## E3 ubiquitin-protein ligase RING1 (RING1), Homo sapiens (entries 1 to 262 of 525)

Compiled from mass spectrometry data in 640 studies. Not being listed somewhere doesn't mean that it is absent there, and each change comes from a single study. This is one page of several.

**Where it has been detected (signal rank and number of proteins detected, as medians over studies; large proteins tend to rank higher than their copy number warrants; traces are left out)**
* OV231 cells; rank 760 of 7200 (1 study)
* OV81.2 cells; rank 870 of 7200 (1 study)
* skin tumor; rank 900 of 6500 (1 study)
* PEO1 cells; rank 900 of 6300 (1 study)
* choroid plexus organoids; rank 1300 of 6300 (1 study)
* OPM-2 cells; rank 1400 of 8100 (1 study)
* LP-1 cells; rank 1500 of 8100 (1 study)
* jejunal enteroids; rank 1500 of 6700 (1 study)
* neurons; rank 1400 of 5800 (1 study)
* double-positive cells; rank 1400 of 5800 (1 study)
* PeTa cells; rank 1200 of 3700 (1 study)
* VL-17A cells; rank 1600 of 6100 (1 study)
* SK-MEL-239 cells; rank 1400 of 4700 (1 study)
* WaGa cells (Homo sapiens with Merkel cell polyomavirus); rank 1400 of 4200 (1 study)
* SCC-25 cells; rank 1200 of 3300 (1 study)
* THP-1 cells (Homo sapiens with Semliki Forest virus); rank 1500 of 4900 (1 study)
* medulloblastoma tumor; rank 2100 of 8300 (1 study)
* LGG275 astrocytoma cells; rank 1700 of 5300 (1 study)
* SK-MEL-147 cells; rank 2100 of 8000 (1 study)
* acute myeloid leukemia cells; rank 1600 of 4300 (1 study)
* BT-474 cells; rank 1900 of 6100 (3 studies, 1900 to 2200)
* 22Rv1 cells; rank 1700 of 5100 (7 studies, 1500 to 3400)
* TT cells; rank 2200 of 8100 (1 study)
* COR-L24 cells; rank 2300 of 8500 (1 study)
* HSMM-C3 cells; rank 1600 of 4100 (1 study)
* SK-N-SH cells (Homo sapiens with Severe acute respiratory syndrome coronavirus 2); rank 1700 of 4600 (1 study)
* cancer cell lines; rank 2100 of 7300 (1 study)
* medulloblastoma; rank 2200 of 7700 (2 studies, 2100 to 2400)
* SupT1 cells; rank 1200 of 2300 (1 study)
* MCF-7 cells; rank 2000 of 6400 (19 studies, middle half 1800 to 3100)
* EBC-1 cells; rank 1800 of 5000 (2 studies, 1100 to 2500)
* peripheral blood leukocytes; rank 1700 of 4100 (1 study)
* Ewing sarcoma cells; rank 2300 of 7300 (1 study)
* bladder cancer cell lines; rank 1900 of 4900 (1 study)
* SUM159PT cells; rank 2100 of 6000 (2 studies, 1800 to 2300)
* endometrium; rank 1700 of 4000 (1 study)
* NLF cells; rank 1600 of 3600 (1 study)
* 1321N1 cells; rank 2800 of 11000 (1 study)
* telencephalic organoids; rank 2100 of 5900 (1 study)
* OMM2.5 cells; rank 1600 of 3400 (1 study)
* SK-N-BE(2) cells; rank 2200 of 6600 (2 studies, 2100 to 2300)
* jejunal mucosa; rank 2200 of 6400 (1 study)
* MKL-1 cells (Homo sapiens with Merkel cell polyomavirus); rank 1700 of 3900 (1 study)
* MD55A3 cells; rank 2400 of 7700 (1 study)
* glioma stem cells; rank 2600 of 8500 (2 studies, 2300 to 2900)
* vertebra bone marrow; rank 2000 of 5400 (1 study)
* BT-549 cells; rank 2300 of 7000 (3 studies, 2200 to 4700)
* SK-OV-3 cells; rank 1700 of 3900 (3 studies, 1400 to 2700)
* Merkel cell carcinoma xenograft tumor (Homo sapiens with Mus musculus); rank 2900 of 11000 (1 study)
* LM3 cells; rank 2000 of 5300 (1 study)
* KMS-34 cells; rank 1900 of 4700 (1 study)
* HEK293T cells (Homo sapiens with Severe acute respiratory syndrome coronavirus 2); rank 2100 of 5200 (1 study)
* KYSE-270 cells; rank 2600 of 8300 (1 study)
* HMC3 cells; rank 2600 of 8200 (1 study)
* peripheral blood AML blasts; rank 2100 of 5500 (1 study)
* C-28/I2 cells; rank 1800 of 3800 (1 study)
* RPMI-8226 cells; rank 2300 of 6200 (2 studies, 1600 to 3000)
* BEAS-2B cells; rank 2100 of 5200 (2 studies, 1300 to 2900)
* T47D cells; rank 2100 of 5300 (4 studies, 1500 to 2900)
* DU145 cells; rank 2300 of 6200 (2 studies, 1800 to 2900)
* PNT1A cells; rank 2200 of 5300 (1 study)
* fibroblasts (Homo sapiens with Human betaherpesvirus 5); rank 2500 of 6900 (1 study)
* Hs 578T cells; rank 2200 of 5600 (2 studies, 1700 to 2800)
* HSC-6 cells; rank 1700 of 3200 (1 study)
* peripheral blood leukemia cells; rank 2200 of 5600 (3 studies, 2200 to 2900)
* mobilized peripheral blood CD34+ cells; rank 2700 of 8300 (1 study)
* U2OS cells; rank 2400 of 6400 (13 studies, middle half 2000 to 2700)
* OMM2.3 cells; rank 1700 of 3300 (1 study)
* ARPE-19 cells; rank 2800 of 8300 (1 study)
* iPSC-derived astrocytes; rank 2500 of 6800 (3 studies, 1400 to 3100)
* soleus muscle; rank 2300 of 5800 (1 study)
* MNT-1 cells; rank 2300 of 5800 (2 studies, 1400 to 3200)
* AMO-1 cells; rank 2200 of 5300 (1 study)
* MOLT-4 cells; rank 2300 of 5600 (2 studies, 2200 to 2400)
* SK-N-BE(2)-C cells; rank 2100 of 4700 (1 study)
* OECM-1 cells; rank 2500 of 6700 (1 study)
* cardiac organoids; rank 2500 of 6600 (1 study)
* Flp-In T-REx 293 cells; rank 2800 of 8300 (1 study)
* breast cell lines; rank 1500 of 2300 (1 study)
* SK-N-BE(2) cells (Homo sapiens with Human alphaherpesvirus 3); rank 2300 of 5600 (1 study)
* SaOS-2 cells; rank 2300 of 5400 (2 studies, 1600 to 3000)
* HEK293 cells; rank 2700 of 7100 (29 studies, middle half 2300 to 3700)
* thymus; rank 1800 of 3100 (1 study)
* articular chondrocytes; rank 2700 of 7200 (1 study)
* NCI-H1975 cells; rank 2800 of 7900 (1 study)
* Jurkat cells; rank 2600 of 6400 (14 studies, middle half 1800 to 3200)
* DLD-1 cells; rank 2300 of 5200 (6 studies, 1300 to 3800)
* HPNE cells; rank 2300 of 4900 (1 study)
* GAMG cells; rank 2700 of 7000 (2 studies, 2400 to 3000)
* RKO cells; rank 2600 of 6500 (6 studies, 1300 to 4400)
* DKFZ-BT66 cells; rank 2500 of 5700 (1 study)
* cultured cancer cells; rank 3000 of 8300 (1 study)
* PC-3 cells; rank 2700 of 6900 (7 studies, 2300 to 4200)
* LS180 cells; rank 3400 of 11000 (1 study)
* THP-1 macrophages; rank 2400 of 5500 (5 studies, 2000 to 3700)
* NCI-H660 cells; rank 3200 of 9500 (1 study)
* prostate cancer cells; rank 3000 of 8400 (2 studies, 2900 to 3100)
* THP-1 cells; rank 2500 of 5600 (12 studies, middle half 1600 to 2600)
* AC16 cells (Homo sapiens with Severe acute respiratory syndrome coronavirus 2); rank 2200 of 4400 (1 study)
* VCaP cells; rank 2600 of 6300 (2 studies, 2200 to 3000)
* MFM223 and MDA-MB-231 cells; rank 2800 of 6900 (1 study)
* pancreatic cancer cells; rank 2600 of 6300 (3 studies, 1300 to 5200)
* UM-UC-3 cells; rank 1900 of 3100 (1 study)
* NB1 cells; rank 3000 of 8300 (2 studies, 2800 to 3300)
* RH36 cells; rank 2200 of 4300 (1 study)
* bone marrow plasma cells; rank 2200 of 4400 (2 studies, 1300 to 3100)
* BE(2)-C cells; rank 2900 of 7400 (1 study)
* MelJuSo cells; rank 2400 of 5000 (2 studies, 2100 to 2700)
* lung; rank 3200 of 8800 (3 studies, 3100 to 4200)
* A431 cells; rank 3000 of 8000 (2 studies, 2100 to 3900)
* KG-1a cells; rank 2600 of 6000 (1 study)
* iPSC-derived cardiomyocytes; rank 3600 of 11000 (1 study)
* H460 cells; rank 2300 of 4800 (2 studies, 2000 to 2700)
* leukemic stem/progenitor cells; rank 3000 of 7800 (1 study)
* EOL-1 cells; rank 2600 of 5900 (1 study)
* 92-1 cells; rank 1800 of 2900 (1 study)
* neural progenitor cells; rank 2800 of 6700 (2 studies, 2000 to 3600)
* HepG2 cells; rank 2700 of 6200 (19 studies, middle half 2100 to 3100)
* U-87 MG cells; rank 3000 of 7900 (2 studies, 3000 to 3100)
* lung adenocarcinoma cells; rank 2900 of 7100 (2 studies, 2400 to 3400)
* naive T cells; rank 2500 of 5400 (1 study)
* coronary artery endothelial cells; rank 1900 of 3100 (1 study)
* iPSC-derived retinal pigment epithelium; rank 3000 of 7600 (1 study)
* CD34+ hematopoietic stem/progenitor cells; rank 2900 of 7000 (1 study)
* SW1710 cells; rank 1700 of 2500 (1 study)
* T2 cells; rank 2400 of 4700 (1 study)
* MOLM-13 cells; rank 2600 of 5800 (3 studies, 800 to 2700)
* SW1990 cells; rank 2900 of 7000 (1 study)
* MDA-MB-231 cells; rank 2500 of 5100 (25 studies, middle half 2100 to 3000)
* Ishikawa cells; rank 2900 of 6800 (1 study)
* motor cortex; rank 1900 of 3000 (1 study)
* SK-MEL-28 cells; rank 3600 of 11000 (1 study)
* tonsil; rank 2500 of 5000 (1 study)
* SH-SY5Y cells; rank 3000 of 7300 (14 studies, middle half 2100 to 3800)
* HaCaT cells; rank 3300 of 9000 (2 studies, 2800 to 3800)
* HEK293T cells; rank 2700 of 5800 (31 studies, middle half 2400 to 3300)
* OVCAR-3 cells; rank 3300 of 8700 (2 studies, 1300 to 5200)
* iPSC-derived astrocytes (Homo sapiens with JC polyomavirus); rank 3100 of 7600 (1 study)
* melanoma; rank 3000 of 7300 (3 studies, 2700 to 3600)
* Huh7 cells; rank 3100 of 7500 (8 studies, middle half 2300 to 3700)
* lymphoma cell lines; rank 3400 of 9100 (1 study)
* ERα-CALUX cells; rank 2400 of 4700 (1 study)
* pericytes (Homo sapiens with Severe acute respiratory syndrome coronavirus 2); rank 2900 of 6500 (1 study)
* MV4-11 cells; rank 2800 of 6300 (6 studies, 1900 to 3600)
* JeKo-1 cells; rank 2600 of 5500 (1 study)
* RD cells; rank 3100 of 7700 (2 studies, 2500 to 3700)
* H1975 cells; rank 2000 of 3000 (1 study)
* N/TERT-1 keratinocytes; rank 3000 of 6900 (1 study)
* naive pluripotent stem cells; rank 2300 of 4300 (1 study)
* HT-1080 cells; rank 2900 of 6600 (4 studies, 1400 to 4200)
* SK-MEL-2 cells; rank 2900 of 6600 (1 study)
* HCT116 cells; rank 2500 of 4900 (23 studies, middle half 2200 to 3000)
* pericytes (Homo sapiens with Human immunodeficiency virus 1 with Severe acute respiratory syndrome coronavirus 2); rank 2900 of 6500 (1 study)
* SU.86.86 cells; rank 3200 of 7900 (1 study)
* induced regulatory T cells; rank 2100 of 3500 (1 study)
* HPAF-II cells; rank 2500 of 4900 (1 study)
* brain; rank 2900 of 6300 (1 study)
* pelvis bone marrow; rank 2700 of 5500 (1 study)
* OCI-AML3 cells; rank 2600 of 5200 (2 studies, 2000 to 3200)
* NCI-H1568 cells; rank 3100 of 7200 (1 study)
* fibroblasts; rank 3100 of 7200 (2 studies, 2900 to 3200)
* mammary xenograft tumor (Homo sapiens with Mus musculus); rank 3300 of 8100 (1 study)
* glioblastoma cells; rank 2700 of 5400 (2 studies, 1700 to 3600)
* MM6 cells; rank 2800 of 5900 (1 study)
* HEL92.1.7 cells; rank 2800 of 5800 (1 study)
* Mono-Mac-6 cells; rank 2800 of 6000 (1 study)
* Capan-2 cells; rank 2600 of 4900 (1 study)
* MDA-MB-468 cells; rank 3400 of 8800 (2 studies, 3400 to 3500)
* QH cells; rank 2200 of 3500 (1 study)
* kidney organoids; rank 2200 of 3500 (1 study)
* NCI-H838 cells; rank 2100 of 3100 (1 study)
* MDA-MB-415 cells; rank 2400 of 4000 (1 study)
* NCI-H929 cells; rank 3400 of 8500 (1 study)
* QBI-293 cells; rank 3100 of 7000 (1 study)
* placental villi (Homo sapiens with Zika virus); rank 2100 of 3200 (1 study)
* NCI-H23 cells; rank 2900 of 6100 (2 studies, 2500 to 3300)
* UPMD2 cells; rank 2100 of 3200 (1 study)
* A549-ACE2 cells (Homo sapiens with Severe acute respiratory syndrome-related coronavirus); rank 2800 of 5700 (1 study)
* H441 cells; rank 3300 of 7700 (2 studies, 3200 to 3400)
* A549 cells (Homo sapiens with Severe acute respiratory syndrome coronavirus 2); rank 2900 of 6000 (2 studies, 2600 to 3200)
* pleura; rank 2800 of 5500 (1 study)
* UPMM3 cells; rank 2100 of 3200 (1 study)
* SCC13 cells; rank 2500 of 4400 (1 study)
* oral squamous cell carcinoma; rank 2600 of 4600 (1 study)
* 451Lu cells; rank 2400 of 4000 (1 study)
* EGI-1 cells; rank 2900 of 5800 (1 study)
* Ramos cells; rank 3100 of 6600 (3 studies, 2200 to 3600)
* craniopharyngioma; rank 2300 of 3600 (1 study)
* NCI-H2030 cells; rank 2900 of 5600 (2 studies, 2600 to 3200)
* memory T cells; rank 2900 of 5500 (1 study)
* granulosa cells; rank 2900 of 5700 (1 study)
* PANC-1 cells; rank 3400 of 7800 (3 studies, 3100 to 4800)
* NCI-H292 cells; rank 3000 of 6000 (1 study)
* giant cell tumor of bone cells; rank 3200 of 7000 (1 study)
* diffuse intrinsic pontine glioma cells; rank 2200 of 3300 (1 study)
* colorectal cancer organoids; rank 3100 of 6400 (1 study)
* NBL-S cells; rank 2400 of 3900 (1 study)
* HEK293 Flp-In cells; rank 3600 of 8400 (1 study)
* peripheral blood mononuclear cells; rank 3100 of 6300 (3 studies, 2400 to 3200)
* Kasumi-1 cells; rank 2800 of 5200 (2 studies, 2600 to 3000)
* pericytes; rank 3100 of 6500 (1 study)
* aortic endothelial cells; rank 3600 of 8600 (1 study)
* chronic lymphocytic leukemia cells; rank 2400 of 3800 (3 studies, 1800 to 2600)
* MM.1S cells; rank 3000 of 5600 (8 studies, middle half 2600 to 3300)
* LX-2 cells; rank 3400 of 7300 (2 studies, 3300 to 3500)
* MEL202 R625G-DEG cells; rank 3500 of 7900 (1 study)
* A375 cells; rank 3100 of 6200 (9 studies, middle half 2400 to 4000)
* SK-N-SH cells; rank 2300 of 3300 (1 study)
* Hep3B2.1-7 cells; rank 3200 of 6600 (1 study)
* BLM cells; rank 3500 of 7700 (1 study)
* K562 cells; rank 3100 of 6200 (19 studies, middle half 2700 to 3600)
* colon; rank 3000 of 5800 (2 studies, 1900 to 4100)
* ML-2 cells; rank 3000 of 5800 (1 study)
* A549 cells; rank 3400 of 7300 (17 studies, middle half 2400 to 3800)
* LNCaP cells; rank 3200 of 6600 (3 studies, 1500 to 4200)
* BT-20 cells; rank 3600 of 8100 (1 study)
* SNU-387 cells; rank 3200 of 6300 (2 studies, 3000 to 3400)
* ovarian tumor; rank 3400 of 7300 (3 studies, 3400 to 4200)
* TIG-3 cells; rank 3300 of 6700 (1 study)
* lung endothelial cells; rank 3700 of 8500 (1 study)
* OCI-AML2 cells; rank 2900 of 5200 (2 studies, 2200 to 3700)
* patient-derived tumoroids; rank 3300 of 6600 (1 study)
* H4 cells; rank 2900 of 5100 (1 study)
* SW48 cells; rank 2400 of 3400 (1 study)
* activated CD4+ T cells; rank 2400 of 3400 (1 study)
* cultured adipocytes; rank 3200 of 6000 (1 study)
* DKFZ-BT40 cells; rank 3100 of 5600 (1 study)
* BeWo b30 cells; rank 2600 of 4000 (1 study)
* GSC456 glioblastoma stem cells; rank 3400 of 7000 (1 study)
* SKOV3-IP1 cells; rank 3300 of 6300 (1 study)
* T-REx-293 cells; rank 3900 of 8900 (1 study)
* brain endothelial cells; rank 3800 of 8500 (1 study)
* A549-ACE2 cells (Homo sapiens with Severe acute respiratory syndrome coronavirus 2); rank 3100 of 5400 (2 studies, 2800 to 3300)
* AML cells; rank 3200 of 6000 (3 studies, 1600 to 4400)
* kidney endothelial cells; rank 3800 of 8500 (1 study)
* Calu-3 cells; rank 3600 of 7400 (2 studies, 3300 to 3900)
* JJN-3 cells; rank 3800 of 8400 (1 study)
* KG-1 cells; rank 3200 of 6000 (1 study)
* gastric cancer cell lines; rank 3600 of 7500 (1 study)
* skin; rank 2700 of 4200 (2 studies, 1900 to 3500)
* high-grade glioma; rank 2800 of 4600 (1 study)
* BJ-5ta cells; rank 3400 of 6400 (1 study)
* SW480 and SW620 cells; rank 2500 of 3700 (1 study)
* SK-HEP-1 cells; rank 2500 of 3600 (1 study)
* iPSC-derived midbrain dopaminergic neurons; rank 3500 of 6800 (2 studies, 3000 to 4000)
* Flp-In 293 cells; rank 3700 of 7700 (1 study)
* A549-ACE2 cells; rank 3100 of 5400 (2 studies, 2900 to 3400)
* NB4 cells; rank 3300 of 6000 (1 study)
* OVCAR-8 cells; rank 3400 of 6300 (2 studies, 3100 to 3800)
* monocyte-derived macrophages; rank 3200 of 5500 (2 studies, 2900 to 3500)
* stem cell-derived islets; rank 2900 of 4700 (1 study)
* RC-K8 cells; rank 3800 of 7800 (1 study)
* SW480 cells; rank 3800 of 7900 (5 studies, 2700 to 5900)
* patient-derived glioblastoma cells; rank 2700 of 4100 (1 study)
* Caco-2 cells (Homo sapiens with Severe acute respiratory syndrome coronavirus 2); rank 3400 of 6100 (2 studies, 2600 to 4100)
* Calu-3 cells (Homo sapiens with Severe acute respiratory syndrome coronavirus 2); rank 3700 of 7400 (4 studies, 2800 to 4000)
* LPS141 cells; rank 3500 of 6600 (1 study)
* prostate cancer organoids; rank 3600 of 7100 (1 study)
* U1 cells (Homo sapiens with Human immunodeficiency virus 1); rank 3500 of 6400 (1 study)
* cardiac endothelial cells; rank 4000 of 8400 (1 study)
* HMy2.C1R cells; rank 3800 of 7700 (1 study)
* HFFF-TERT fibroblasts (Homo sapiens with human cytomegalovirus); rank 3700 of 7300 (1 study)